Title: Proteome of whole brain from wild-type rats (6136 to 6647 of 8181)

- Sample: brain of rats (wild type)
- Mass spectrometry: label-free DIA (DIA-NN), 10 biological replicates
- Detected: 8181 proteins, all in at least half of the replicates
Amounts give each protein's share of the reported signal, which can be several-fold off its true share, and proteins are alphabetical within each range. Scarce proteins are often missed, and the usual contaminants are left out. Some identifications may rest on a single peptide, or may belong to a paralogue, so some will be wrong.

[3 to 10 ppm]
- Aladin (Aaas)
- Tyrosine-protein kinase (Abl1)
- Activin receptor type-1C (Acvr1c)
- 30 kDa adipocyte complement-related protein (Adipoq)
- Inactive ADP-ribosyltransferase ARH2 (Adprhl1)
- ALF transcription elongation factor 4 (Aff4)
- AFG3 (ATPase family gene 3)-like 1 (Afg3l1)
- Kynurenine formamidase (Afmid)
- Activator of HSP90 ATPase homolog 2 (Ahsa2)
- Allograft inflammatory factor 1-like (Aif1l)
- Aldehyde dehydrogenase, dimeric NADP-preferring (Aldh3a1)
- Dol-P-Glc:Glc(2)Man(9)GlcNAc(2)-PP-Dol alpha-1,2-glucosyltransferase (Alg10b)
- S-adenosylmethionine decarboxylase proenzyme (Amd1)
- Angel homolog 2 (Angel2)
- Ankhd1
- Ankyrin repeat and LEM domain-containing protein 2 (Ankle2)
- Ankyrin repeat domain 13a (Ankrd13a)
- Ankyrin repeat domain-containing protein 27 (Ankrd27)
- Ankyrin repeat domain 44 (Ankrd44)
- Anillin (Anln)
- Ano6
- AP-4 complex subunit mu-1 (Ap4m1)
- Apbb2
- Aqr
- Rho GTPase activating protein 10 (Arhgap10)
- Rho GTPase-activating protein 20 (Arhgap20)
- Arhgap6
- Rho guanine nucleotide exchange factor 26 (Arhgef26)
- Rho guanine nucleotide exchange factor 6 (Arhgef6)
- Arl10
- Steryl-sulfatase (Arsl)
- Ankyrin repeat and SOCS box protein 1 (Asb1)
- Aspn
- Aven
- Hexosyltransferase (B3galt6)
- BAG family molecular chaperone regulator 1 (Bag1)
- Bardet-Biedl syndrome 9 (Bbs9)
- B-cell CLL/lymphoma 7 protein family member A (Bcl7a)
- Neurotrophic factor BDNF precursor form (Bdnf)
- Basic helix-loop-helix ARNT-like protein 1 (Bmal1)
- Biorientation of chromosomes in cell division 1-like 1 (Bod1l1)
- BRCA1-associated protein (Brap)
- Bromodomain containing 1 (Brd1)
- Bromodomain-containing protein 9 (Brd9)
- BMP/retinoic acid-inducible neural-specific protein 3 (Brinp3)
- Seipin (Bscl2)
- BTB (POZ) domain containing 1 (Btbd1)
- BTB/POZ domain-containing protein 9 (Btbd9)
- Similar to novel protein (C13h1orf53)
- Complement C4 (C4)
- Cdk5 and Abl enzyme substrate 1 (Cables1)
- Caspase-9 (Casp9)
- Cerebellin-2 (Cbln2)
- Chromobox protein homolog 7 (Cbx7)
- Coiled-coil domain-containing protein 184 (Ccdc184)
- CCN family member 3 (Ccn3)
- Ccnt1
- Centriolar coiled-coil protein 110 (Ccp110)
- Scavenger receptor cysteine-rich type 1 protein M130 (Cd163)
- Cell surface glycoprotein CD200 receptor 1 (Cd200r1)
- Endosialin (Cd248)
- Cadherin-22 (Cdh22)
- Cyclin-dependent kinase 2-associated protein (Cdk2ap1)
- Cyclin-dependent kinase 5 activator 1 (Cdk5r1)
- Cerebellar degeneration-related protein 2-like (Cdr2l)
- Centrosomal protein 135 (Cep135)
- Centrosomal protein 290 (Cep290)
- Centrosomal protein 43 (Cep43)
- Cell growth regulator with EF hand domain protein 1 (Cgref1)
- Chchd1
- Chromodomain helicase DNA binding protein 3 (Chd3)
- Muscarinic acetylcholine receptor M3 (Chrm3)
- Cytosolic iron-sulfur assembly component 3 (Ciao3)
- Calcium and integrin-binding protein 1 (Cib1)
- CBY1 interacting BAR domain containing 1 (Cibar1)
- C-type lectin domain family 2 member D11 (Clec2d11)
- Protein CMSS1 (Cmss1)
- Contactin-5 (Cntn5)
- Conserved oligomeric Golgi complex subunit 3 (Cog3)
- Cog8
- Coilin (Coil)
- Collagen type IV alpha 6 chain (Col4a6)
- Collagen alpha-1(IX) chain (Col9a1)
- Coordinator of PRMT5 and differentiation stimulator (Coprs)
- 4-hydroxybenzoate polyprenyltransferase, mitochondrial (Coq2)
- Ubiquinone biosynthesis protein COQ4 homolog, mitochondrial (Coq4)
- Cytochrome c oxidase subunit 4 isoform 2, mitochondrial (Cox4i2)
- Copine-8 (Cpne8)
- Protein disulfide isomerase Creld2 (Creld2)
- Di-N-acetylchitobiase (Ctbs)
- CTD nuclear envelope phosphatase 1 (Ctdnep1)
- Cytoplasmic tRNA 2-thiolation protein 1 (Ctu1)
- Cullin-7 (Cul7)
- CWC25 spliceosome-associated protein homolog (Cwc25)
- Transmembrane ascorbate-dependent reductase CYB561 (Cyb561)
- Neuferricin (Cyb5d2)
- Disabled homolog 2 (Dab2)
- DDB1 and CUL4 associated factor 1 (Dcaf1)
- DDB1- and CUL4-associated factor 11 (Dcaf11)
- DDB1- and CUL4-associated factor 6 (Dcaf6)
- 5'-(N(7)-methylguanosine 5'-triphospho)-[mRNA] hydrolase (Dcp1b)
- ATP-dependent RNA helicase (Ddx18)
- RNA helicase (Ddx50)
- DENN domain containing 1A (Dennd1a)
- DENN domain containing 4A (Dennd4a)
- DENN domain containing 6A (Dennd6a)
- Desumoylating isopeptidase 1 (Desi1)
- Pre-mRNA-splicing factor ATP-dependent RNA helicase DHX16 (Dhx16)
- Divergent protein kinase domain 2A (Dipk2a)
- Dixin (Dixdc1)
- DnaJ homolog subfamily C member 17 (Dnajc17)
- DnaJ heat shock protein family (Hsp40) member C28 (Dnajc28)
- Deoxyribonuclease-2-alpha (Dnase2)
- Delta and Notch-like epidermal growth factor-related receptor (Dner)
- DNA (cytosine-5)-methyltransferase 3A (Dnmt3a)
- DOP1 leucine zipper like protein A (Dop1a)
- UDP-N-acetylglucosamine--dolichyl-phosphate N-acetylglucosaminephosphotransferase (Dpagt1)
- Dpy-19 like C-mannosyltransferase 3 (Dpy19l3)
- D(1A) dopamine receptor (Drd1)
- Dusp19
- Dishevelled segment polarity protein 3 (Dvl3)
- Dymeclin (Dym)
- EBNA1 binding protein 2 (Ebna1bp2)
- EF-hand domain family, member D1 (Efhd1)
- Egl nine homolog 1 (Egln1)
- Eukaryotic translation initiation factor 1 (Eif1)
- Elongin-A (Eloa)
- Endomucin (Emcn)
- Ectonucleotide pyrophosphatase/phosphodiesterase family member 1 (Enpp1)
- Ectonucleoside triphosphate diphosphohydrolase 6 (Entpd6)
- Ephrin type-A receptor 5 (Epha5)
- Receptor tyrosine-protein kinase erbB-3 (Erbb3)
- Receptor tyrosine-protein kinase erbB-4 (Erbb4)
- General transcription and DNA repair factor IIH helicase/translocase subunit XPB (Ercc3)
- Endothelial cell-selective adhesion molecule (Esam)
- Ethanolamine kinase 2 (Etnk2)
- Exosome complex component 10 (Exosc10)
- F1M040
- Family with sequence similarity 135, member A (Fam135a)
- Family with sequence similarity 13, member C (Fam13c)
- Failed axon connections homolog (Faxc)
- F-box/LRR-repeat protein 4 (Fbxl4)
- F-box only protein 30 (Fbxo30)
- F-box protein 38 (Fbxo38)
- F-box/WD repeat-containing protein 5 (Fbxw5)
- High affinity immunoglobulin epsilon receptor subunit gamma (Fcer1g)
- FCH and mu domain containing endocytic adaptor 1 (Fcho1)
- Fetuin-B (Fetub)
- Fibrinogen beta chain (Fgb)
- Fibrinogen gamma chain (Fgg)
- Peptidyl-prolyl cis-trans isomerase FKBP9 (Fkbp9)
- FK506-binding protein-like (Fkbpl)
- Fucose-1-phosphate guanylyltransferase (Fpgt)
- Plasma alpha-L-fucosidase (Fuca2)
- GDP-fucose protein O-fucosyltransferase 4 (Fut11)
- 4-galactosyl-N-acetylglucosaminide 3-alpha-L-fucosyltransferase 9 (Fut9)
- GATA zinc finger domain containing 2A (Gatad2a)
- Glycerophosphodiester phosphodiesterase domain containing 5 (Gdpd5)
- Gem-associated protein 2 (Gemin2)
- Gemin7
- GEM (Nuclear organelle) associated protein 8 (Gemin8)
- Golgi associated, gamma adaptin ear containing, ARF binding protein 2 (Gga2)
- Gid4
- PDZ domain-containing protein GIPC2 (Gipc2)
- Glomulin, FKBP associated protein (Glmn)
- Glycine receptor subunit alpha-1 (Glra1)
- Guanine nucleotide-binding protein-like 3 (Gnl3)
- Golgin subfamily A member 1 (Golga1)
- RAB6-interacting golgin (Gorab)
- Golgi reassembly-stacking protein 1 (Gorasp1)
- Golgi SNAP receptor complex member 1 (Gosr1)
- Phosphatidylinositol-glycan-specific phospholipase D (Gpld1)
- GPN-loop GTPase (Gpn1)
- Glutathione peroxidase 3 (Gpx3)
- Glutathione peroxidase (Gpx8)
- Protein Aster-A (Gramd1a)
- GRAM domain containing 4 (Gramd4)
- Adapter protein GRID (Grap2)
- General transcription factor 3C polypeptide 1 (Gtf3c1)
- General transcription factor IIIC subunit 3 (Gtf3c3)
- PTB domain-containing engulfment adapter protein 1 (Gulp1)
- Very-long-chain (3R)-3-hydroxyacyl-CoA dehydratase (Hacd2)
- Histone deacetylase 3 (Hdac3)
- Protein HEXIM1 (Hexim1)
- HIG1 domain family member 1A, mitochondrial (Higd1a)
- Holocarboxylase synthetase (Hlcs)
- Hook microtubule-tethering protein 1 (Hook1)
- Heparan sulfate 2-O-sulfotransferase 1 (Hs2st1)
- Hydroxylysine kinase (Hykk)
- Intraflagellar transport protein 56 (Ift56)
- Intraflagellar transport protein 70B (Ift70b)
- NF-kappa-B essential modulator (Ikbkg)
- Interleukin-33 (Il33)
- SOSS complex subunit C (Inip)
- Phosphatidylinositol 3,4,5-trisphosphate 5-phosphatase 2 (Inppl1)
- Integrator complex subunit 7 (Ints7)
- Iron-responsive element-binding protein 2 (Ireb2)
- Immunoglobulin superfamily containing leucine-rich repeat protein (Islr)
- Integrin alpha-3 (Itga3)
- Itgb1bp1
- Inositol-trisphosphate 3-kinase B (Itpkb)
- KN motif and ankyrin repeat domain-containing protein 2 (Kank2)
- Histone acetyltransferase KAT7 (Kat7)
- Kelch repeat and BTB domain containing 3 (Kbtbd3)
- Potassium voltage-gated channel subfamily B member 2 (Kcnb2)
- A-type potassium channel modulatory protein KCNIP1 (Kcnip1)
- Potassium voltage-gated channel subfamily KQT member 3 (Kcnq3)
- BTB/POZ domain-containing adapter for CUL3-mediated RhoA degradation protein 3 (Kctd10)
- Potassium channel tetramerization domain containing 3 (Kctd3)
- KH homology domain-containing protein 4 (Khdc4)
- Kelch domain containing 7A (Klhdc7a)
- Krev interaction trapped protein 1 (Krit1)
- Laminin subunit gamma 3 (Lamc3)
- Leucine rich repeat and Ig domain containing 2 (Lingo2)
- Leucine rich repeat and Ig domain containing 3 (Lingo3)
- LOC100911356
- phosphatidate phosphatase (Lpin2)
- LDL receptor related protein 1B (Lrp1b)
- Leucine-rich repeat-containing protein 4 (Lrrc4)
- Leucine-rich repeat neuronal protein 1 (Lrrn1)
- Large subunit GTPase 1 homolog (Lsg1)
- Ly6/PLAUR domain-containing protein 6 (Lypd6)
- Mitotic spindle assembly checkpoint protein MAD2A (Mad2l1)
- Beta-mannosidase (Manba)
- Mitogen-activated protein kinase kinase kinase kinase (Map4k5)
- Similar to Adenosine deaminase CG11994-PA (Mapda)
- Mapkapk2
- non-specific serine/threonine protein kinase (Mast4)
- Muscleblind-like splicing regulator 1 (Mbnl1)
- Mediator of RNA polymerase II transcription subunit 15 (Med15)
- Mediator of RNA polymerase II transcription subunit 17 (Med17)
- Mediator of RNA polymerase II transcription subunit 30 (Med30)
- Multiple epidermal growth factor-like domains protein 8 (Megf8)
- Methionine aminopeptidase (Metap1d)
- Methyltransferase 22, Kin17 lysine (Mettl22)
- Major facilitator superfamily domain-containing protein 4A (Mfsd4a)
- Mid1-interacting protein 1 (Mid1ip1)
- RING-type E3 ubiquitin transferase (Mid2)
- Protein AF1q (Mllt11)
- Neprilysin (Mme)
- ER membrane protein complex subunit 5 (Mmgt1)
- Matrix metallopeptidase 17 (Mmp17)
- Vacuolar fusion protein MON1 homolog (Mon1a)
- Mortality factor 4-like protein 1 (Morf4l1)
- Large ribosomal subunit protein bL32m (Mrpl32)
- Large ribosomal subunit protein mL49 (Mrpl49)
- Large ribosomal subunit protein mL51 (Mrpl51)
- Mitochondrial ribosomal protein L55 (Mrpl55)
- Glycerol-3-phosphate acyltransferase 3 (Mrps18c)
- DNA mismatch repair protein (Msh6)
- Male-specific lethal 1 homolog (Msl1)
- Metallothionein-1 (Mt1)
- Transcription termination factor 2, mitochondrial (Mterf2)
- Mitochondrial poly(A) polymerase (Mtpap)
- Peptide chain release factor 1-like, mitochondrial (Mtrf1l)
- Methionine synthase reductase (Mtrr)
- Musculoskeletal embryonic nuclear protein 1 (Mustn1)
- Matrix remodeling-associated protein 8 (Mxra8)
- Myeloid differentiation primary response protein MyD88 (Myd88)
- Unconventional myosin-IXa (Myo9a)
- Nedd4 binding protein 3 (N4bp3)
- N-alpha-acetyltransferase 11 (Naa11)
- N-alpha-acetyltransferase 80 (Naa80)
- N-acylethanolamine-hydrolyzing acid amidase (Naaa)
- H/ACA ribonucleoprotein complex non-core subunit NAF1 (Naf1)
- N-acylneuraminate-9-phosphatase (Nanp)
- Arylamine N-acetyltransferase 1 (Nat1)
- Nat9
- Nuclear cap-binding protein subunit 3 (Ncbp3)
- non-specific serine/threonine protein kinase (Nek1)
- Neuropilin and tolloid-like protein 1 (Neto1)
- Nuclear factor 1 A-type (Nfia)
- Nuclear factor NF-kappa-B p105 subunit (Nfkb1)
- Nuclear transcription factor Y subunit beta (Nfyb)
- Neuroglobin (Ngb)
- NHS-like 1 (Nhsl1)
- Nitric oxide synthase-interacting protein (Nosip)
- Nucleoplasmin-3 (Npm3)
- Nuclear receptor-binding factor 2 (Nrbf2)
- N-terminal Xaa-Pro-Lys N-methyltransferase 1 (Ntmt1)
- Oxidized purine nucleoside triphosphate hydrolase (Nudt1)
- Nuclear pore complex protein Nup54 (Nup54)
- Neuronal tyrosine-phosphorylated phosphoinositide-3-kinase adaptor 2 (Nyap2)
- Ogt
- Origin recognition complex subunit 2 (Orc2)
- ORM1-like protein 3 (Ormdl3)
- Osbpl7
- tRNA N6-adenosine threonylcarbamoyltransferase, mitochondrial (Osgepl1)
- ubiquitinyl hydrolase 1 (Otud7a)
- Transmembrane prolyl 4-hydroxylase (P4htm)
- Proton-activated chloride channel (Pacc1)
- Polyadenylate-binding protein-interacting protein 2 (Paip2)
- non-specific serine/threonine protein kinase (Pak6)
- Paladin (Pald1)
- PAN2-PAN3 deadenylation complex subunit PAN3 (Pan3)
- Pannexin-1 (Panx1)
- Partitioning defective 6 homolog alpha (Pard6a)
- Protein mono-ADP-ribosyltransferase PARP12 (Parp12)
- Parp3
- Phenazine biosynthesis-like domain-containing protein (Pbld)
- Protocadherin alpha-4 (Pcdha4)
- Dual 3',5'-cyclic-AMP and -GMP phosphodiesterase 11A (Pde11a)
- cGMP-specific 3',5'-cyclic phosphodiesterase (Pde5a)
- Phosphodiesterase (Pde7b)
- Phosphodiesterase (Pde8a)
- Peptide deformylase (Pdf)
- Pex26
- PHD finger protein 14 (Phf14)
- PHD finger protein 3 (Phf3)
- Pleckstrin homology domain interacting protein (Phip)
- PH domain leucine-rich repeat-containing protein phosphatase 2 (Phlpp2)
- Phosphatidylinositol 4-phosphate 3-kinase C2 domain-containing subunit alpha (Pik3c2a)
- Cytosolic phospholipase A2 (Pla2g4a)
- Phospholipase A2 (Pla2g4e)
- Phospholipase D family, member 4 (Pld4)
- Pleckstrin (Plek)
- Perilipin 4 (Plin4)
- Inactive phospholipid phosphatase 7 (Plpp7)
- Phospholipid phosphatase-related protein type 1 (Plppr1)
- Pnkd
- Polynucleotide kinase 3'-phosphatase (Pnkp)
- RNA-binding protein PNO1 (Pno1)
- GDP-fucose protein O-fucosyltransferase 2 (Pofut2)
- DNA polymerase beta (Polb)
- DNA polymerase iota (Poli)
- DNA-directed RNA polymerase II subunit RPB7 (Polr2g)
- DNA-directed RNA polymerase III subunit RPC6 (Polr3f)
- Peptidyl-prolyl cis-trans isomerase E (Ppie)
- Inositol hexakisphosphate and diphosphoinositol-pentakisphosphate kinase (Ppip5k2)
- Serine/threonine-protein phosphatase 1 regulatory subunit 10 (Ppp1r10)
- Ppp4r2 protein (Ppp4r2)
- Protein phosphatase 4, regulatory subunit 4 (Ppp4r4)
- Peptidylprolyl isomerase domain and WD repeat-containing protein 1 (Ppwd1)
- Prickle-like protein 1 (Prickle1)
- DNA primase large subunit (Prim2)
- Pre-mRNA-splicing factor 38B (Prpf38a)
- Proteasome subunit beta type-10 (Psmb10)
- NEFA-interacting nuclear protein NIP30 (Psme3ip1)
- Psmg4 protein (Psmg4)
- N-acetyltaurine hydrolase (Pter)
- Tyrosine-protein phosphatase non-receptor type 6 (Ptpn6)
- Receptor-type tyrosine-protein phosphatase kappa (Ptprk)
- Receptor-type tyrosine-protein phosphatase R (Ptprr)
- protein-tyrosine-phosphatase (Ptpru)
- Pituitary tumor-transforming gene 1 protein-interacting protein (Pttg1ip)
- PX domain-containing protein kinase-like protein (Pxk)
- Queuine tRNA-ribosyltransferase catalytic subunit 1 (Qtrt1)
- Queuine tRNA-ribosyltransferase accessory subunit 2 (Qtrt2)
- Ras-related protein Rab-7L1 (Rab29)
- DNA repair protein RAD50 (Rad50)
- Ras-specific guanine nucleotide-releasing factor RalGPS1 (Ralgps1)
- RNA binding motif protein 12B (Rbm12b)
- RNA-binding protein 24 (Rbm24)
- RNA-binding motif, single-stranded-interacting protein 1 (Rbms1)
- Reticulocalbin-3 (Rcn3)
- RCSD domain containing 1 (Rcsd1)
- ATP-dependent DNA helicase Q1 (Recql)
- DNA-binding protein REPIN1 (Repin1)
- Replication factor C subunit 1 (Rfc1)
- Replication factor C subunit 4 (Rfc4)
- Raftlin lipid raft linker 1 (Rftn1)
- Rgl3
- Repulsive guidance molecule BMP co-receptor a (Rgma)
- Regucalcin (Rgn)
- Inactive rhomboid protein 1 (Rhbdf1)
- Serine/threonine-protein kinase RIO3 (Riok3)
- Ribonuclease T2 (Rnaset2)
- RING finger protein 112 (Rnf112)
- Rnf148
- RING finger protein 150 (Rnf150)
- Rnf6
- Reactive oxygen species modulator 1 (Romo1)
- Rpgrip1-like (Rpgrip1l)
- Ribonucleoside-diphosphate reductase (Rrm1)
- U3 small nucleolar RNA-interacting protein 2 (Rrp9)
- Ribosome biogenesis regulatory protein homolog (Rrs1)
- Ribosomal L1 domain-containing protein 1 (Rsl1d1)
- Radial spoke head 1 homolog (Rsph1)
- Serine/Arginine-related protein 53 (Rsrc1)
- Rtf1, Paf1/RNA polymerase II complex component, homolog (S. cerevisiae) (Rtf1)
- Rhotekin (Rtkn)
- Reticulon-4 receptor-like 1 (Rtn4rl1)
- Protein S100-A11 (S100a11)
- Scaffold attachment factor B2 (Safb2)
- Sterile alpha motif domain containing 9 (Samd9)
- S-phase cyclin A-associated protein in the ER (Scaper)
- SEC14-like lipid binding 1 (Sec14l1)
- Selenoi
- Semaphorin-4F (Sema4f)
- SUMO specific peptidase 3 (Senp3)
- SUMO specific peptidase 5 like 1 (Senp5l1)
- Sentrin-specific protease 7 (Senp7)
- Protein SERAC1 (Serac1)
- Splicing factor, suppressor of white-apricot homolog (Sfswap)
- Sideroflexin 4 (Sfxn4)
- SH3 domain-binding protein 4 (Sh3bp4)
- SHC-transforming protein 2 (Shc2)
- Slain1
- Excitatory amino acid transporter 3 (Slc1a1)
- Slc25a35
- Y+L amino acid transporter 2 (Slc7a6)
- Probable RNA polymerase II nuclear localization protein SLC7A6OS (Slc7a6os)
- Sodium/hydrogen exchanger 8 (Slc9a8)
- Solute carrier organic anion transporter family member (Slco3a1)
- Slit homolog 1 protein (Slit1)
- SLIT and NTRK-like family, member 2 (Slitrk2)
- Mothers against decapentaplegic homolog 2 (Smad2)
- SWI/SNF related, matrix associated, actin dependent regulator of chromatin, subfamily c, member 1 (Smarcc1)
- SWI/SNF related, matrix associated, actin dependent regulator of chromatin, subfamily d, member 3 (Smarcd3)
- Nonsense-mediated mRNA decay factor (Smg5)
- Nonsense-mediated mRNA decay factor SMG8 (Smg8)
- Single-strand selective monofunctional uracil-DNA glycosylase (Smug1)
- HECT-type E3 ubiquitin transferase (Smurf2)
- U11/U12 small nuclear ribonucleoprotein 35 kDa protein (Snrnp35)
- Sorting nexin 13 (Snx13)
- Sorting nexin 25 (Snx25)
- Soga1
- Sosondowah ankyrin repeat domain family member A (Sowaha)
- SP100 nuclear antigen (Sp100)
- Spermatogenesis associated, serine-rich 2 (Spats2)
- Spen
- SPG11 vesicle trafficking associated, spatacsin (Spg11)
- S1 RNA-binding domain-containing protein 1 (Srbd1)
- SS18 subunit of BAF chromatin remodeling complex (Ss18)
- Calcium-responsive transcription coactivator (Ss18l1)
- Translocon-associated protein subunit gamma (Ssr3)
- Cohesin subunit SA (Stag1)
- Cohesin subunit SA (Stag2)
- non-specific serine/threonine protein kinase (Stk38)
- Stomatin (Stom)
- Storkhead box 2 (Stox2)
- SURP and G-patch domain-containing protein 1 (Sugp1)
- Swsap1
- Synaptojanin-2 (Synj2)
- Substance-P receptor (Tacr1)
- Transcription initiation factor TFIID subunit 2 (Taf2)
- Antigen peptide transporter 2 (Tap2)
- Deoxyribonuclease TATDN1 (Tatdn1)
- TBC1 domain family member 4 (Tbc1d4)
- TBC1 domain family member 7 (Tbc1d7)
- Tyrosyl-DNA phosphodiesterase 2 (Tdp2)
- Telomere length regulation protein TEL2 homolog (Telo2)
- Testis expressed 10 (Tex10)
- Transcription factor CP2 (Tfcp2)
- THO complex subunit 1 (Thoc1)
- Translocase of inner mitochondrial membrane 17b (Timm17b)
- Complex I assembly factor TIMMDC1, mitochondrial (Timmdc1)
- TLC domain containing 4 (Tlcd4)
- Tm7sf2
- Bax inhibitor 1 (Tmbim6)
- Transmembrane and coiled-coil domain family 3 (Tmcc3)
- Tomoregulin-1 (Tmeff1)
- Tmeff2
- Transmembrane protein 120A (Tmem120a)
- Transmembrane protein 132D (Tmem132d)
- RGD1566403 protein (Tmem181)
- Transmembrane protein 68 (Tmem68)
- Activated CDC42 kinase 1 (Tnk2)
- Trinucleotide repeat containing adaptor 6B (Tnrc6b)
- DNA topoisomerase (Top3b)
- Torsin-1A-interacting protein 2 (Tor1aip2)
- Thiamine pyrophosphokinase (Tpk1)
- TraB domain containing (Trabd)
- Tram1l1
- E3 ubiquitin-protein ligase TRIM21 (Trim21)
- Tripartite motif-containing protein 44 (Trim44)
- Short transient receptor potential channel 3 (Trpc3)
- tRNA-splicing endonuclease subunit SEN15 (Tsen15)
- Tetraspanin (Tspan14)
- Tubg2
- Tubby-related protein 4 (Tulp4)
- RNA uridylyltransferase (Tut7)
- E3 ubiquitin-protein ligase (Ubr2)
- UDP-glucose 6-dehydrogenase (Ugdh)
- Serine/threonine-protein kinase (Ulk1)
- Netrin receptor UNC5C (Unc5c)
- Upregulator of cell proliferation (Urgcp)
- Protein NNX3 (Uri1)
- Ubiquitin carboxyl-terminal hydrolase (Usp22)
- Ubiquitin carboxyl-terminal hydrolase (Usp3)
- Vasorin (Vasn)
- Vascular endothelial zinc finger 1 (Vezf1)
- Vezatin (Vezt)
- VIP peptides (Vip)
- Vir like m6A methyltransferase associated (Virma)
- VPS37B subunit of ESCRT-I (Vps37b)
- RGD1565149 protein (Vps9d1)
- WW domain binding protein 1-like (Wbp1l)
- WD repeat domain 17 (Wdr17)
- WD repeat domain 33 (Wdr33)
- WD repeat domain 59 (Wdr59)
- WD repeat-containing protein 81 (Wdr81)
- Whirlin (Whrn)
- Protein wntless homolog (Wls)
- Pre-mRNA-splicing regulator WTAP (Wtap)
- WW and C2 domain containing 2 (Wwc2)
- Xanthine dehydrogenase/oxidase (Xdh)
- Xrcc4
- Carbohydrate deacetylase (Ydjc)
- Yeats4
- YJU2
- Zinc finger CCCH domain-containing protein 14 (Zc3h14)
- Zinc finger CCCH-type containing 4 (Zc3h4)
- Palmitoyltransferase (Zdhhc8)
- Palmitoyltransferase (Zdhhc9)
- Zinc finger protein 512B (Zfp512b)
- Zinc finger, MYND-type containing 11 (Zmynd11)
- Spikar (Zmynd8)
- Cytoplasmic 60S subunit biogenesis factor ZNF622 (Znf622)
- NFX1-type zinc finger-containing protein 1 (Znfx1)
- E3 ubiquitin-protein ligase ZNRF2 (Znrf2)
- Zinc finger, SWIM-type containing 8 (Zswim8)